**Chlamydomonas reinhardtii CHLRE_01g045902v5 MIP18 family-like domain-containing protein**

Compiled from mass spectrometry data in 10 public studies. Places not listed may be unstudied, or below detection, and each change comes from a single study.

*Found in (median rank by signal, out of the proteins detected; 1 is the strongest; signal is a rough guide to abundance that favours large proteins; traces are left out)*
• cultured cells | #1900 of 3400 (9 studies, middle half 1500 to 2200)

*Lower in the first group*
• Chlamydomonas reinhardtii CC-4349 cells grown photoautotrophically | very low CO2 (24 h) vs high CO2, in wild type | 1.9x (n=6)

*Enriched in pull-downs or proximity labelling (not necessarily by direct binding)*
• anti-HA pull-downs of plastid ribosomes (uL5c-HA) from Chlamydomonas reinhardtii CC-1690 cells vs anti-HA pull-downs from Chlamydomonas reinhardtii CC-1690 cells without HA-tagged protein | uL5c-HA pull-down vs untagged control, both at 25 °C | quantified only in L5-HA 25C (n=3)
• anti-HA pull-downs of plastid ribosomes (uL5c-HA) from Chlamydomonas reinhardtii CC-1690 cells vs anti-HA pull-downs from Chlamydomonas reinhardtii CC-1690 cells without HA-tagged protein | uL5c-HA pull-down vs untagged control, both after 15 min at 40 °C | 7.5x (n=3)